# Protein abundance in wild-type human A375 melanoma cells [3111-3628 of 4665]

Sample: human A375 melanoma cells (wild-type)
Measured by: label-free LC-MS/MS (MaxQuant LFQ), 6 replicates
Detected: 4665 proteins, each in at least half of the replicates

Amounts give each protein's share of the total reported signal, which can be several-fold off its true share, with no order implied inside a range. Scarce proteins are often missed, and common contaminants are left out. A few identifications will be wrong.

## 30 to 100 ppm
ANXA3
CAMSAP2
DENND10/DENND10P1
EPS8L2
INPP1
LCLAT1
MAP2K3
MVK
PPIC
PSAP
RRAGA/RRAGB
SCRN2
SEL1L
SLC2A3/SLC2A14
STXBP1
TBC1D4
TFDP1
WDR6
YTHDC1

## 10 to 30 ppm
AAK1
ABCB10
ABCB7
ABR
ABRAXAS2
ACOT1/ACOT2
ACP2
ACSF3
ACSL1
ACTR10
ACYP1
ADAM10
ADAM9
AFG2B
AGO2
AKAP13
AKT2
ALDH1L2
ALDH5A1
ALG5
ALG6
AMOT
ANAPC4
ANKLE2
ANKMY2
ANKRD17
ANLN
ANO6
APAF1
APOL2
APOOL
ARAF
ARFGEF2
ARFIP2
ARHGAP12
ARHGAP18
ARHGDIB
ARIH1
ARL6IP1
ARL6IP4
ARL8A
ASAH1
ASCC1
ASCC2
ASF1B
ASMTL
ATG13
ATG9A
ATP6AP2
BAIAP2
BAZ1A
BCAM
BCAR1
BCKDK
BDH2
BOD1L1
BRAT1
C8orf33
CA8
CACTIN
CADM4
CAMK2G
CAPN7
CASP6
CBL
CCDC137
CCDC22
CCDC43
CCS
CCZ1/CCZ1B
CD109
CDC123
CDC16
CDC23
CDC27
CDC40
CDC42BPB
CDIPT
CDK12
CDK16
CDKN2AIP
CENPV
CEP41
CERT1
CHD1L
CHEK1
CHMP2B
CHTF18
CLASP2
CMTM7
CMTR1
CNOT10
CNOT11
CNOT2
CNPY3
CNPY4
COG3
COG5
COG6
COL4A2
COL5A2
COMMD2
COMMD4
COMMD9
COQ8B
CPPED1
CPT1A
CRAT
CREBBP
CRMP1
CRYBG1
CTSA
CTSL
CUL5
CUL7
CWF19L1
CYB5R1
DCAF1
DDR2
DDX49
DEGS1
DERL2
DHRS4
DHX8
DIDO1
DIS3L2
DVL2
ECHDC1
EGFR
EGLN1
EHMT1
EHMT2
EIF2AK4
ENG
ERAL1
ERCC2
ERI3
ERLEC1
ERMP1
ETFDH
ETNK1
EZH2
FADD
FADS1
FARP1
FECH
FHL2
FKBP15
FLNC
FNBP1
FRA10AC1
FRYL
FTSJ1
FUCA1
GADD45GIP1
GALK2
GCDH
GFPT2
GINS3
GLE1
GLMN
GNAQ
GNPAT
GNPDA2
GOLGA3
GOSR1
GPD1L
GPHN
GPR89A/GPR89B
GPT2
GPX4
GRIPAP1
GRK2
GSDME
GTF2E1
GTF2E2
GTF3C3
GTPBP10
HACL1
HARS2
HDGFL3
HEBP2
HECTD1
HGH1
HIP1
HMCES
HMG20A
HMGCS1
HPF1
HS2ST1
HSDL1
HSPA13
HTT
ICMT
INTS11
INTS14
INTS2
INTS4
INTS9
IRGQ
IRS2
ISY1
ITGA2
ITGA5
ITGB5
ITM2C
ITPR3
JUP
KDELR1/KDELR2
KGD4
KIAA2013
KNOP1
L1CAM
LAMA5
LEMD3
LENG8
LGMN
LIMCH1
LMCD1
LOXL3
LPCAT2
LPP
LRP1
LRRC41
LRSAM1
LTN1
LUC7L
LZTFL1
MAD1L1
MAN2B1
MAP7D1
MAPK14
MAPKAPK2
MARK2
MCU
MEAF6
MECP2
MED23
MED8
MELTF
MEOX2/MEOX1
METTL14
METTL16
MID1
MIPEP
MKRN2
MMGT1
MMUT
MON2
MOSPD2
MPC2
MPHOSPH8
MRM3
MRPL10
MRPL17
MRPL18
MRPL33
MRPL40
MRPL43
MRPL46
MRPL47
MRPL49
MRPL53
MRPL54
MRPS12
MRPS24
MSRA
MSTO1
MT-ND1
MTCH1
MTMR1
MTOR
MVB12A
MVD
NAA35
NACC1
NAPG
NCBP3
NCOR1
NCOR2
NDUFA5
NDUFAF1
NDUFAF3
NDUFB8
NEDD1
NEDD4
NEDD4L
NFATC2IP
NHEJ1
NME4
NME7
NMI
NMRAL1
NOM1
NOP10
NPC1
NQO2
NR2C2AP
NRM
NSMCE1
NSUN4
NSUN5
NT5C2
NT5C3A
NT5DC3
NUB1
NUDT16L1
NUDT9
OAS3
OCRL
ODR4
ORC2
ORC5
OSBPL11
OSGEP
OXSM
P3H3
PAK1
PANK4
PARP4
PCBD1
PCCA
PCCB
PDCL
PDK3
PELO
PEX11B
PEX19
PHLDB1
PIK3C3
PIK3R4
PIP4K2A
PISD
PLBD2
PLEKHA5
PLK1
PLPP1
PNPLA6
PODXL
POGLUT2
POLA2
POLR1B
POLR1D
POLR1E
POLR2G
POLR3D
POLRMT
PPFIA1
PPM1B
PPP1R2/PPP1R2B
PPP6R1
PRC1
PRCC
PRKAB1
PRKACB
PSMB9
PTBP2
PTGR3
PUM2
PVR
PYM1
QNG1
RAB11FIP1
RAB4A
RABGGTA
RACGAP1
RAD1
RAMAC/RAMACL
RANBP9
RASA1
RBM27
RBM33
RBMS1/RBMS3
REPS1
RETREG3
RETSAT
RHBDD2
RHOT1
RIMOC1
RING1
RIOK1
RNASEH2A
RNF25
RPAP1
RPS19BP1
RPUSD2
RSRC2
RUSF1
RWDD1
SBNO1
SCAF4
SCO2
SDHD
SDSL
SEC24B
SENP3
SETD7
SH3BP1
SH3GLB2
SLC25A32
SLC27A4
SLC30A7
SLC43A3
SLC5A6
SLFN5
SMAD2
SMAD4
SMAP2
SMC5
SMCHD1
SNIP1
SNRNP27
SPC25
SPG21
SPIN1
SPRY4
SPTBN2
SPTLC2
SRGAP2
SRSF4
STAG1
STAM2
STAU2
STK26
STX16
STX6
SWAP70
TAF6
TAF7
TAMM41
TANC1
TAOK1
TBC1D5
TBC1D9B
THEM6
THOC1
TIMM29
TIMMDC1
TJP2
TMEM126A
TMEM201
TMEM30A
TMEM9
TOR1A
TOX4
TRAPPC1
TRAPPC4
TRIM32
TRIM65
TRIP10
TRMT11
TSEN34
TSPAN3
TSPO
TUBB2A
TXLNG
TXNRD2
UACA
UBAP2
UBE2L6
UBE4A
UBE4B
UBL4A
UBL7
UBP1
UBR7
UPF2
URB2
URI1
USP47
USP8
UTP25
VIRMA
VPS13C
VPS25
VPS33B
VPS50
VPS52
WAC
WAPL
WDHD1
WDR33
WDR41
WDR45B
WDR48
WDR70
WDR73
WDR74
WIPI2
XPNPEP3
XRN1
YAP1
YRDC
ZC3H7A
ZC3HAV1L
ZMYND8
ZNF512
ZNF677
ZWILCH